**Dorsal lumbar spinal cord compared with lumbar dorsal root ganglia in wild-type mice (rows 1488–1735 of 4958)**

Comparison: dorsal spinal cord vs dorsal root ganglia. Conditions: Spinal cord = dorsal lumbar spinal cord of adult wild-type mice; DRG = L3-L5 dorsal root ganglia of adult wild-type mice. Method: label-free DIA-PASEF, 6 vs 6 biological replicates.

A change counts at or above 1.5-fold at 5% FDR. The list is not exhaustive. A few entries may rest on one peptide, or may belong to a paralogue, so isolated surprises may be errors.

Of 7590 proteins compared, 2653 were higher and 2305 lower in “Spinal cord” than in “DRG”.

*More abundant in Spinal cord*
symbol	accession	protein_name	factor	same_direction_in
L2hgdh	Q91YP0	L-2-hydroxyglutarate dehydrogenase, mitochondrial	4.2×	6/6
Sfswap	Q3USH5	Splicing factor, suppressor of white-apricot homolog	4.2×	5/5
Ahcyl1/Ahcyl2	Q80SW1	S-adenosylhomocysteine hydrolase-like protein 1	4.2×	6/6
Gstm4	Q8R5I6	Glutathione S-transferase Mu 4	4.2×	6/6
Sez6l	Q6P1D5	Seizure 6-like protein	4.2×	6/6
Rhog	P84096	Rho-related GTP-binding protein RhoG	4.2×	6/6
Ppa2	Q91VM9	Inorganic pyrophosphatase 2, mitochondrial	4.2×	6/6
Dnm1/Dnm2/Dnm3	P39053	Dynamin-1	4.2×	6/6
Robo2	Q7TPD3	Roundabout homolog 2	4.2×	6/6
Shisa4	Q8CA71	Protein shisa-4	4.2×	6/6
Mtnd3	Mtnd3		4.2×	6/6
Glud1	P26443	Glutamate dehydrogenase 1, mitochondrial	4.2×	6/6
Cygb	Q9CX80	Cytoglobin	4.2×	6/6
Cntnap1	O54991	Contactin-associated protein 1	4.2×	6/6
Abracl	Q4KML4	Costars family protein ABRACL	4.2×	6/6
Tor1aip1	Q921T2	Torsin-1A-interacting protein 1	4.2×	6/6
Calcrl	Q9R1W5	Calcitonin gene-related peptide type 1 receptor	4.2×	6/6
Abcb7	Q61102	Iron-sulfur clusters transporter ABCB7, mitochondrial	4.1×	6/6
Paf1	Q8K2T8	RNA polymerase II-associated factor 1 homolog	4.1×	6/6
Nectin1	Q9JKF6	Nectin-1	4.1×	6/6
Slc25a11	Q9CR62	Mitochondrial 2-oxoglutarate/malate carrier protein	4.1×	6/6
Plxna2/Plxna4	P70207	Plexin-A2	4.1×	6/6
Exog	Q8C163	Nuclease EXOG, mitochondrial	4.1×	6/6
Aldh1b1	Q9CZS1	Aldehyde dehydrogenase X, mitochondrial	4.1×	6/6
Gstm1	P10649	Glutathione S-transferase Mu 1	4.1×	6/6
Map2	P20357	Microtubule-associated protein 2	4.1×	6/6
Camkk1	Q8VBY2	Calcium/calmodulin-dependent protein kinase kinase 1	4.1×	6/6
Gstz1	Q9WVL0	Maleylacetoacetate isomerase	4.1×	6/6
Dennd5b	A2RSQ0	DENN domain-containing protein 5B	4.1×	6/6
Kndc1	Q0KK55	Kinase non-catalytic C-lobe domain-containing protein 1	4.1×	6/6
Trp53i11	Q4QQM4	Tumor protein p53-inducible protein 11	4.1×	6/6
Pacsin1	Q61644	Protein kinase C and casein kinase substrate in neurons protein 1	4.1×	6/6
Mpc1	P63030	Mitochondrial pyruvate carrier 1	4.1×	6/6
Adra2a	Q01338	Alpha-2A adrenergic receptor	4.1×	6/6
Smcr8	Q3UMB5	Guanine nucleotide exchange protein SMCR8	4.1×	6/6
Mag	P20917	Myelin-associated glycoprotein	4×	6/6
Setd7	Q8VHL1	Histone-lysine N-methyltransferase SETD7	4×	6/6
Usp24	B1AY13	Ubiquitin carboxyl-terminal hydrolase 24	4×	6/6
Nudt2	P56380	Bis(5'-nucleosyl)-tetraphosphatase [asymmetrical]	4×	6/6
Lrrc8a	Q80WG5	Volume-regulated anion channel subunit LRRC8A	4×	6/6
Nyap2	Q8BM65	Neuronal tyrosine-phosphorylated phosphoinositide-3-kinase adapter 2	4×	6/6
Ncs1	Q8BNY6	Neuronal calcium sensor 1	4×	6/6
Gdap1l1	Q8VE33	Ganglioside-induced differentiation-associated protein 1-like 1	4×	6/6
Asic1	Q6NXK8	Acid-sensing ion channel 1	4×	6/6
Cyrib	Q921M7	CYFIP-related Rac1 interactor B	4×	6/6
Cdh13	Q9WTR5	Cadherin-13	4×	6/6
Nrip2	Q9JHR9	Nuclear receptor-interacting protein 2	3.9×	6/6
Amt	Q8CFA2	Aminomethyltransferase, mitochondrial	3.9×	6/6
Atp6v1h	Q8BVE3	V-type proton ATPase subunit H	3.9×	6/6
Clip1	Q922J3	CAP-Gly domain-containing linker protein 1	3.9×	6/6
Gm10881	Gm10881		3.9×	6/6
Vamp2/Vamp3	P63044	Vesicle-associated membrane protein 2	3.9×	6/6
Got1	P05201	Aspartate aminotransferase, cytoplasmic	3.9×	6/6
Cyria/Cyrib	Q8BHZ0	CYFIP-related Rac1 interactor A	3.9×	6/6
Cd38	P56528	ADP-ribosyl cyclase/cyclic ADP-ribose hydrolase 1	3.9×	6/6
Stat1	P42225	Signal transducer and activator of transcription 1	3.9×	6/6
Mtco2	P00405	Cytochrome c oxidase subunit 2	3.9×	6/6
Mthfd1	Q922D8	C-1-tetrahydrofolate synthase, cytoplasmic	3.9×	6/6
Slc4a4	O88343	Electrogenic sodium bicarbonate cotransporter 1	3.9×	6/6
Kcnq2	Q9Z351	Potassium voltage-gated channel subfamily KQT member 2	3.8×	6/6
Arpc5l	Q9D898	Actin-related protein 2/3 complex subunit 5-like protein	3.8×	6/6
Pip5k1a	P70182	Phosphatidylinositol 4-phosphate 5-kinase type-1 alpha	3.8×	6/6
Efr3b	Q6ZQ18	Protein EFR3 homolog B	3.8×	6/6
Scfd1	Q8BRF7	Sec1 family domain-containing protein 1	3.8×	6/6
Dlgap1	Q9D415	Disks large-associated protein 1	3.8×	6/6
Fabp5	Q05816	Fatty acid-binding protein 5	3.8×	6/6
Adsl	P54822	Adenylosuccinate lyase	3.8×	6/6
Sdhd	Q9CXV1	Succinate dehydrogenase [ubiquinone] cytochrome b small subunit, mitochondrial	3.8×	5/5
Atp5pd	Q9DCX2	ATP synthase peripheral stalk subunit d, mitochondrial	3.8×	6/6
Ifih1	Q8R5F7	Interferon-induced helicase C domain-containing protein 1	3.8×	4/4
Necap1	Q9CR95	Adaptin ear-binding coat-associated protein 1	3.8×	6/6
Efhd1/Efhd2	Q9D4J1	EF-hand domain-containing protein D1	3.8×	6/6
Adcy9	P51830	Adenylate cyclase type 9	3.8×	6/6
Pot1	Q91WC1	Protection of telomeres protein 1	3.8×	4/4
Zg16	Q8K0C5	Zymogen granule membrane protein 16	3.8×	6/6
Pdlim1	O70400	PDZ and LIM domain protein 1	3.8×	6/6
Ttc21b	Q0HA38	Tetratricopeptide repeat protein 21B	3.8×	5/5
Rabepk	Q8VCH5	Rab9 effector protein with kelch motifs	3.8×	6/6
Clec2l	P0C7M9	C-type lectin domain family 2 member L	3.8×	6/6
Micall1	Q8BGT6	MICAL-like protein 1	3.7×	6/6
Triqk	B2B9E1	Triple QxxK/R motif-containing protein	3.7×	6/6
Nrcam	Q810U4	Neuronal cell adhesion molecule	3.7×	6/6
Rogdi	Q3TDK6	Protein rogdi homolog	3.7×	6/6

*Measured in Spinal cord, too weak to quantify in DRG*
gene	protein_id	protein_name	replicates_detected
Fbxo44	Q8BK26	F-box only protein 44	6/6
Fzd1	O70421	Frizzled-1	6/6
Dok7	Q18PE0	Protein Dok-7	6/6
Mfsd4a	Q6PDC8	Major facilitator superfamily domain-containing protein 4A	6/6
Syt9	Q9R0N9	Synaptotagmin-9	6/6
Clstn2	Q9ER65	Calsyntenin-2	5/6
Prkcz	Q02956	Protein kinase C zeta type	6/6
Xylb	Q3TNA1	Xylulose kinase	6/6
Plxna3	P70208	Plexin-A3	6/6
Lyrm9	Q3UN90	LYR motif-containing protein 9	5/6
Rbm4b	Q8VE92	RNA-binding protein 4B	5/6
Ephb1	Q8CBF3	Ephrin type-B receptor 1	6/6
Ankrd55	Q8BLD6	Ankyrin repeat domain-containing protein 55	6/6
Lypd1	Q8BLC3	Ly6/PLAUR domain-containing protein 1	6/6
Kcnn3	P58391	Small conductance calcium-activated potassium channel protein 3	6/6
Ifitm10	Q8BR26	Interferon-induced transmembrane protein 10	6/6
Adgrv1	Q8VHN7	Adhesion G-protein coupled receptor V1	5/6
Asphd2	Q80VP9	Aspartate beta-hydroxylase domain-containing protein 2	6/6
Csmd3	Q80T79	CUB and sushi domain-containing protein 3	6/6
Chst10	Q6PGK7	Carbohydrate sulfotransferase 10	6/6
Amd1/Amd2	P0DMN7	S-adenosylmethionine decarboxylase proenzyme 1	6/6
Neu3	Q9JMH7	Sialidase-3	6/6
Stum	Q0VBF8	Protein stum homolog	6/6
Bin2	D3Z6Q9	Bridging integrator 2	6/6
Kctd13	Q8BGV7	BTB/POZ domain-containing adapter for CUL3-mediated RhoA degradation protein 1	6/6
Vwa5b1	A9Z1V5	von Willebrand factor A domain-containing protein 5B1	6/6
Cntn3	Q07409	Contactin-3	6/6
Vwc2	Q8C8N3	Brorin	5/6
Tmem132a	Q922P8	Transmembrane protein 132A	6/6
Nrg3	O35181	Pro-neuregulin-3, membrane-bound isoform	5/6
Col7a1	Q63870	Collagen alpha-1(VII) chain	5/6
Jph2	Q9ET78	Junctophilin-2	6/6
Kcnh8	P59111	Voltage-gated delayed rectifier potassium channel KCNH8	5/6
Asic2	Q925H0	Acid-sensing ion channel 2	6/6
Tubg2	Q8VCK3	Tubulin gamma-2 chain	6/6
Cml1	Cml1		6/6
Cdh8	P97291	Cadherin-8	5/6
Nmnat2	Q8BNJ3	Nicotinamide/nicotinic acid mononucleotide adenylyltransferase 2	6/6
Epha5	Q60629	Ephrin type-A receptor 5	6/6
Usp53	P15975	Ubiquitin carboxyl-terminal hydrolase 53	6/6
Mpped2	Q9CZJ0	Metallophosphoesterase MPPED2	6/6
Stk32a	Q8BGW6	Serine/threonine-protein kinase 32A	5/6
Spred2	Q924S7	Sprouty-related, EVH1 domain-containing protein 2	6/6
Chrna4	O70174	Neuronal acetylcholine receptor subunit alpha-4	6/6
Fam107a	Q78TU8	Actin-associated protein FAM107A	5/6
Cpa1	Q7TPZ8	Carboxypeptidase A1	6/6
Asb1	Q9WV74	Ankyrin repeat and SOCS box protein 1	6/6
Xk	Q9QXY7	Endoplasmic reticulum membrane adapter protein XK	6/6
Ssh1	Q76I79	Protein phosphatase Slingshot homolog 1	6/6
Fam92a	Fam92a		6/6
Slc26a6	Q8CIW6	Solute carrier family 26 member 6	6/6
Nat1	P50294	Arylamine N-acetyltransferase 1	5/6
Cth	Q8VCN5	Cystathionine gamma-lyase	6/6
Map3k10	Q66L42	Mitogen-activated protein kinase kinase kinase 10	6/6
Pstk	Q8BP74	L-seryl-tRNA(Sec) kinase	6/6
Rnf34	Q99KR6	E3 ubiquitin-protein ligase RNF34	6/6
Epm2a	Q9WUA5	Laforin	6/6
Wdr73	Q9CWR1	Integrator complex assembly factor WDR73	6/6
Map3k13	Q1HKZ5	Mitogen-activated protein kinase kinase kinase 13	6/6
Rims4	P60191	Regulating synaptic membrane exocytosis protein 4	6/6
Lrrc4	Q99PH1	Leucine-rich repeat-containing protein 4	6/6
Tmem275	A0A0U1RQ45	Transmembrane protein 275	6/6
Nadsyn1	Q711T7	Glutamine-dependent NAD(+) synthetase	6/6
Mast3	Q3U214	Microtubule-associated serine/threonine-protein kinase 3	5/6
Cx3cl1	O35188	Fractalkine	5/6
Retsat	Q64FW2	All-trans-retinol 13,14-reductase	6/6
Dnajc4	Q9D844	DnaJ homolog subfamily C member 4	6/6
Adra1b	P97717	Alpha-1B adrenergic receptor	6/6
Tspan3	Q9QY33	Tetraspanin-3	6/6
Dusp23	Q6NT99	Dual specificity protein phosphatase 23	6/6
Ica1l	Q3TY65	Islet cell autoantigen 1-like protein	6/6
Vstm2a	Q8R0A6	V-set and transmembrane domain-containing protein 2A	5/6
Slc35f3	Q1LZI2	Solute carrier family 35 member F3	6/6
Hcn3	O88705	Potassium/sodium hyperpolarization-activated cyclic nucleotide-gated channel 3	6/6
Htr1b	P28334	5-hydroxytryptamine receptor 1B	6/6
Tdp2	Q9JJX7	Tyrosyl-DNA phosphodiesterase 2	5/6
Idnk	Q8R0J8	Probable gluconokinase	6/6
Lrfn4	Q80XU8	Leucine-rich repeat and fibronectin type-III domain-containing protein 4	6/6
Xkr7	Q5GH64	XK-related protein 7	6/6
Cdk5r2	O35926	Cyclin-dependent kinase 5 activator 2	6/6
Spry2	Q9QXV8	Protein sprouty homolog 2	6/6
Scn3a/Scn8a	A2ASI5	Sodium channel protein type 3 subunit alpha	6/6
D2hgdh	Q8CIM3	D-2-hydroxyglutarate dehydrogenase, mitochondrial	6/6

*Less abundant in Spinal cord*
gene_name	protein_id	name	factor	same_direction_in
Igkc	P01837	Immunoglobulin kappa constant	3.7×	6/6
Thbs1	P35441	Thrombospondin-1	3.7×	6/6
Lgmn	O89017	Legumain	3.7×	6/6
Ddx56	Q9D0R4	Probable ATP-dependent RNA helicase DDX56	3.7×	6/6
Pmvk	Q9D1G2	Phosphomevalonate kinase	3.7×	6/6
Efnb1	P52795	Ephrin-B1	3.7×	6/6
Usp15	Q8R5H1	Ubiquitin carboxyl-terminal hydrolase 15	3.7×	6/6
Ttll7	A4Q9F0	Tubulin polyglutamylase TTLL7	3.7×	6/6
Ythdf2/Ythdf3	Q91YT7	YTH domain-containing family protein 2	3.7×	6/6
Hdgf	P51859	Hepatoma-derived growth factor	3.7×	6/6
Spta1	P08032	Spectrin alpha chain, erythrocytic 1	3.7×	6/6
Iap	Iap		3.7×	6/6
Ubap2l	Q80X50	Ubiquitin-associated protein 2-like	3.7×	6/6
Elavl2/Elavl3/Elavl4	Q60899	ELAV-like protein 2	3.7×	6/6
H6pd	Q8CFX1	GDH/6PGL endoplasmic bifunctional protein	3.7×	6/6
Jcad	Q5DTX6	Junctional cadherin 5-associated protein	3.7×	6/6
Srbd1	Q497V5	S1 RNA-binding domain-containing protein 1	3.7×	5/5
Cmtm6	Q9CZ69	CKLF-like MARVEL transmembrane domain-containing protein 6	3.7×	6/6
Uxs1	Q91XL3	UDP-glucuronic acid decarboxylase 1	3.7×	4/4
Abcc5	Q9R1X5	ATP-binding cassette sub-family C member 5	3.6×	6/6
Plxdc2	Q9DC11	Plexin domain-containing protein 2	3.6×	6/6
Ppp4r1	Q8K2V1	Serine/threonine-protein phosphatase 4 regulatory subunit 1	3.6×	6/6
Unc119b	Q8C4B4	Protein unc-119 homolog B	3.6×	6/6
Armcx1	Q9CX83	Armadillo repeat-containing X-linked protein 1	3.6×	6/6
Mapk14	P47811	Mitogen-activated protein kinase 14	3.6×	4/4
Akap13	E9Q394	A-kinase anchor protein 13	3.6×	6/6
G3bp1	P97855	Ras GTPase-activating protein-binding protein 1	3.6×	6/6
Ybx3	Q9JKB3	Y-box-binding protein 3	3.6×	6/6
Rpl27	P61358	Large ribosomal subunit protein eL27	3.6×	6/6
Ssr1	Q9CY50	Translocon-associated protein subunit alpha	3.6×	6/6
Myef2	Q8C854	Myelin expression factor 2	3.6×	6/6
Wdr59	Q8C0M0	GATOR2 complex protein WDR59	3.6×	6/6
Dffa	O54786	DNA fragmentation factor subunit alpha	3.6×	6/6
Plcb3	P51432	1-phosphatidylinositol 4,5-bisphosphate phosphodiesterase beta-3	3.6×	6/6
Cant1	Q8VCF1	Soluble calcium-activated nucleotidase 1	3.6×	3/3
Top3b	Q9Z321	DNA topoisomerase 3-beta-1	3.6×	6/6
Rpl22	P67984	Large ribosomal subunit protein eL22	3.6×	6/6
Celsr2	Q9R0M0	Cadherin EGF LAG seven-pass G-type receptor 2	3.6×	6/6
Rplp0	P14869	Large ribosomal subunit protein uL10	3.6×	6/6
Rpl38	Q9JJI8	Large ribosomal subunit protein eL38	3.6×	6/6
Golga4	Q91VW5	Golgin subfamily A member 4	3.6×	6/6
Impdh1	P50096	Inosine-5'-monophosphate dehydrogenase 1	3.5×	6/6
Pfdn6	Q03958	Prefoldin subunit 6	3.5×	5/5
Gpr108	Q91WD0	Protein GPR108	3.5×	6/6
Pex10	B1AUE5	Peroxisome biogenesis factor 10	3.5×	6/6
Steap3	Q8CI59	Metalloreductase STEAP3	3.5×	6/6
Clgn	P52194	Calmegin	3.5×	6/6
Tmed3	Q78IS1	Transmembrane emp24 domain-containing protein 3	3.5×	5/5
Rnf13	O54965	E3 ubiquitin-protein ligase RNF13	3.5×	6/6
Crls1	Q80ZM8	Cardiolipin synthase (CMP-forming)	3.5×	5/5
Cd9	P40240	CD9 antigen	3.5×	6/6
Sh3bp4	Q921I6	SH3 domain-binding protein 4	3.5×	6/6
Nfia	Q02780	Nuclear factor 1 A-type	3.5×	5/5
Cfap410	Q8C6G1	Cilia- and flagella-associated protein 410	3.5×	6/6
Cast	P51125	Calpastatin	3.5×	6/6
Nsdhl	Q9R1J0	Sterol-4-alpha-carboxylate 3-dehydrogenase, decarboxylating	3.5×	6/6
Tmem175	Q9CXY1	Endosomal/lysosomal proton channel TMEM175	3.5×	6/6
Gsdmd	Q9D8T2	Gasdermin-D	3.5×	4/4
Sp3	O70494	Transcription factor Sp3	3.5×	2/2
Rpl6	P47911	Large ribosomal subunit protein eL6	3.5×	6/6
Frzb	P97401	Secreted frizzled-related protein 3	3.5×	6/6
Foxk1	P42128	Forkhead box protein K1	3.5×	5/5
Stx2	Q00262	Syntaxin-2	3.5×	6/6
Erg28	Q9ERY9	Ergosterol biosynthetic protein 28 homolog	3.4×	6/6
Hsd17b11	Q9EQ06	Estradiol 17-beta-dehydrogenase 11	3.4×	6/6
Rps15a	P62245	Small ribosomal subunit protein uS8	3.4×	6/6
Gpr89	Q8BS95	Golgi pH regulator	3.4×	6/6
Rgcc	Q9DBX1	Regulator of cell cycle RGCC	3.4×	4/4
Rpl39	P62892	Large ribosomal subunit protein eL39	3.4×	5/5
Bcam	Q9R069	Basal cell adhesion molecule	3.4×	6/6
Golga1	Q9CW79	Golgin subfamily A member 1	3.4×	6/6
Abtb2	Q7TQI7	Ankyrin repeat and BTB/POZ domain-containing protein 2	3.4×	6/6
Mettl16	Q9CQG2	RNA N(6)-adenosine-methyltransferase METTL16	3.4×	6/6
Farsb	Q9WUA2	Phenylalanine--tRNA ligase beta subunit	3.4×	6/6
Atrnl1	Q6A051	Attractin-like protein 1	3.4×	5/5
Vtn	P29788	Vitronectin	3.4×	6/6
Hexim1	Q8R409	Protein HEXIM1	3.4×	6/6
Edc4	Q3UJB9	Enhancer of mRNA-decapping protein 4	3.4×	6/6
Atp13a2	Q9CTG6	Polyamine-transporting ATPase 13A2	3.4×	2/2
Plcd4	Q8K3R3	1-phosphatidylinositol 4,5-bisphosphate phosphodiesterase delta-4	3.4×	6/6
Pitpnm2	Q6ZPQ6	Membrane-associated phosphatidylinositol transfer protein 2	3.4×	6/6
Rpl26	P61255	Large ribosomal subunit protein uL24	3.4×	6/6